**Saccharomyces cerevisiae TIM8 – Mitochondrial import inner membrane translocase subunit TIM8**

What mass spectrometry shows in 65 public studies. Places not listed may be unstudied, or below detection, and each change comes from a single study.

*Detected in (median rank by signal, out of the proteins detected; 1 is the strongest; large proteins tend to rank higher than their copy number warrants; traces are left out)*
colonies — no. 370 of 2500 (1 study)
cultured cells — no. 1100 of 3500 (52 studies, middle half 790 to 1500)
meiotic cells — no. 1100 of 2600 (1 study)

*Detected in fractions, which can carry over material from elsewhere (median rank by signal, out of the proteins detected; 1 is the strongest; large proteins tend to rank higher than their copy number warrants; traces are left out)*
cultured cells, mitochondria — no. 240 of 2900 (4 studies, 140 to 320)
cultured cells, 3,000 g pellet — no. 440 of 3900 (1 study)
cultured cells, 1,000 g pellet — no. 440 of 3900 (1 study)
cultured cells, nucleus — no. 500 of 3300 (1 study)
cultured cells, vacuoles — no. 470 of 2100 (1 study)

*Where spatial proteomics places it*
mitochondrion — yeast cells

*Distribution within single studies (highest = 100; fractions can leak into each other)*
fractions of cultured cells: 30 kDa filter retentate 100, 50 kDa filter retentate 52, 100 kDa filter retentate 48
fractions of cultured cells: 1,000 g pellet 100, 3,000 g pellet 100, 6,000 g pellet 17, cytosol 3, down to 24,000 g pellet 1

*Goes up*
desiccated and rehydrated soluble fraction vs total lysate [clarified lysate of Saccharomyces cerevisiae BY4742 cells from log-phase culture]: 1.9x (n=3)
ethanol vs glucose as carbon source, wild type [Saccharomyces cerevisiae cells]: 1.8x (n=4)
prior heat shock vs no heat shock, 1 h glucose starvation [haploid Saccharomyces cerevisiae cells grown in SCD medium]: 1.7x (n=4)

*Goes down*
8 mM DTT (2 h) vs untreated [whole-cell homogenate of Saccharomyces cerevisiae (strain SSY122) cells grown in SCD medium]: 2.5x (n=3)

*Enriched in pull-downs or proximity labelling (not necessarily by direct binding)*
Phb1-ALFA pull-down vs untagged wild type, both treated with DSG [anti-ALFA pull-downs from isolated mitochondria of Saccharomyces cerevisiae W303 strains]: quantified only in Phb1 DSG (n=5)
intermembrane space APEX vs no APEX, wild type [streptavidin pull-downs of biotinylated proteins from isolated mitochondria of Saccharomyces cerevisiae]: quantified only in WT IMS-APEX (n=4)

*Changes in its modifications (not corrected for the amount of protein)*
S11 phosphorylation (P57744): nitrogen starvation vs exponential growth, wild type [Saccharomyces cerevisiae wild-type cells grown in synthetic dextrose complete medium]: 5.3x lower (n=6)
S5 phosphorylation (P57744): nitrogen starvation vs exponential growth, wild type [Saccharomyces cerevisiae wild-type cells grown in synthetic dextrose complete medium]: 7.7x lower (n=6)